== Proximity partners of KRas G12D in mouse Kras/Trp53-knockout pancreatic cancer organoids (BioID) ==

Organoids from a mouse pancreatic ductal adenocarcinoma model with oncogenic Kras G12D and loss of Trp53 were engineered to express, on doxycycline, either a KRas G12D fused to a promiscuous biotin ligase (BioID) or the ligase alone. Biotin was supplied so that the ligase tags nearby proteins, which were then pulled down with streptavidin and quantified by label-free mass spectrometry. Comparing the KRas fusion with ligase alone highlights proteins in the neighbourhood of mutant KRas. Identifications were made against human protein sequences, so names follow the human orthologues.

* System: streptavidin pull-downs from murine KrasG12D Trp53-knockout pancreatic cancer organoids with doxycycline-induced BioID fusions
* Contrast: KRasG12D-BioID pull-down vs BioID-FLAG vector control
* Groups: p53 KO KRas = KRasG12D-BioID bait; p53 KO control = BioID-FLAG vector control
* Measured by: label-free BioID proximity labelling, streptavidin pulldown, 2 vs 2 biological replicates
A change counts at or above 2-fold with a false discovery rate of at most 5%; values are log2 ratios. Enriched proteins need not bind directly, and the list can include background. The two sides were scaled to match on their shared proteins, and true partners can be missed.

Of 480 proteins tested, 39 were enriched.

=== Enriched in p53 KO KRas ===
{"gene": "KRAS", "name": "GTPase KRas", "log2 ratio": "+7.8", "replicates agreeing": "2/2"}
{"gene": "TJP1", "name": "Tight junction protein 1", "log2 ratio": "+7.6", "replicates agreeing": "2/2"}
{"gene": "AFDN", "name": "Afadin", "log2 ratio": "+6.8", "replicates agreeing": "2/2"}
{"gene": "PTPN13", "name": "Tyrosine-protein phosphatase non-receptor type 13", "log2 ratio": "+6.2", "replicates agreeing": "2/2"}
{"gene": "AHNAK", "name": "Neuroblast differentiation-associated protein AHNAK", "log2 ratio": "+5.3", "replicates agreeing": "2/2"}
{"gene": "PLEC", "name": "Plectin", "log2 ratio": "+4.2", "replicates agreeing": "2/2"}
{"gene": "CARMIL1", "name": "F-actin-uncapping protein LRRC16A", "log2 ratio": "+3.9", "replicates agreeing": "2/2"}
{"gene": "SLC12A2", "name": "Solute carrier family 12 member 2", "log2 ratio": "+3.2", "replicates agreeing": "2/2"}
{"gene": "RAF1", "name": "RAF proto-oncogene serine/threonine-protein kinase", "log2 ratio": "+3.1", "replicates agreeing": "2/2"}
{"gene": "USP43", "name": "Ubiquitin carboxyl-terminal hydrolase 43", "log2 ratio": "+2.9", "replicates agreeing": "2/2"}
{"gene": "PLCH1", "name": "1-phosphatidylinositol 4,5-bisphosphate phosphodiesterase eta-1", "log2 ratio": "+2.8", "replicates agreeing": "2/2"}
{"gene": "CTNND1", "name": "Catenin delta-1", "log2 ratio": "+2.2", "replicates agreeing": "2/2"}

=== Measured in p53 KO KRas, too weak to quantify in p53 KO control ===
{"gene": "ZNF185", "protein name": "Zinc finger protein 185", "replicates detected": "2/2"}
{"gene": "ITGB1", "protein name": "Integrin beta-1", "replicates detected": "2/2"}
{"gene": "NACA", "protein name": "Nascent polypeptide-associated complex subunit alpha, muscle-specific form", "replicates detected": "2/2"}
{"gene": "TXNL1", "protein name": "Thioredoxin-like protein 1", "replicates detected": "2/2"}
{"gene": "ARHGEF16", "protein name": "Rho guanine nucleotide exchange factor 16", "replicates detected": "2/2"}
{"gene": "PLEKHG3", "protein name": "Pleckstrin homology domain-containing family G member 3", "replicates detected": "2/2"}
{"gene": "EPB41L2", "protein name": "Band 4.1-like protein 2", "replicates detected": "2/2"}
{"gene": "ITGA6", "protein name": "Integrin alpha-6", "replicates detected": "2/2"}
{"gene": "MAPKAP1", "protein name": "Target of rapamycin complex 2 subunit MAPKAP1", "replicates detected": "2/2"}
{"gene": "SLC4A7", "protein name": "Sodium bicarbonate cotransporter 3", "replicates detected": "2/2"}
{"gene": "NHSL3", "protein name": "NHS-like protein 3", "replicates detected": "2/2"}
{"gene": "EVPL", "protein name": "Envoplakin", "replicates detected": "2/2"}
{"gene": "RALA/RALB", "protein name": "Ras-related protein Ral-A", "replicates detected": "2/2"}
{"gene": "PCDH1", "protein name": "Protocadherin-1", "replicates detected": "2/2"}
{"gene": "ICMT", "protein name": "Protein-S-isoprenylcysteine O-methyltransferase", "replicates detected": "2/2"}
{"gene": "PHACTR4", "protein name": "Phosphatase and actin regulator 4", "replicates detected": "2/2"}
{"gene": "DVL1/DVL1P1", "protein name": "Segment polarity protein dishevelled homolog DVL-1", "replicates detected": "2/2"}
{"gene": "PEAK1", "protein name": "Inactive tyrosine-protein kinase PEAK1", "replicates detected": "2/2"}
{"gene": "TJP2", "protein name": "Tight junction protein 2", "replicates detected": "2/2"}
{"gene": "EPHA2", "protein name": "Ephrin type-A receptor 2", "replicates detected": "2/2"}
{"gene": "PPL", "protein name": "Periplakin", "replicates detected": "2/2"}
{"gene": "SLK", "protein name": "STE20-like serine/threonine-protein kinase", "replicates detected": "2/2"}
{"gene": "KIAA1217", "protein name": "Sickle tail protein homolog", "replicates detected": "2/2"}
{"gene": "EGFR", "protein name": "Epidermal growth factor receptor", "replicates detected": "2/2"}
{"gene": "EPS8L2", "protein name": "Epidermal growth factor receptor kinase substrate 8-like protein 2", "replicates detected": "2/2"}
{"gene": "BRAF", "protein name": "Serine/threonine-protein kinase B-raf", "replicates detected": "2/2"}
{"gene": "YKT6", "protein name": "Synaptobrevin homolog YKT6", "replicates detected": "2/2"}

KRAS itself tops the list because it is part of the bait. Enriched partners include the Ras effectors RAF1 and Ral (RALA/RALB), the mTORC2 subunit MAPKAP1, the receptor tyrosine kinase EPHA2, integrins beta-1 and alpha-6, and junctional scaffolds such as TJP1, afadin and catenin delta-1, pointing to a plasma membrane and adhesion-site environment. These are proximity neighbours rather than confirmed direct binders.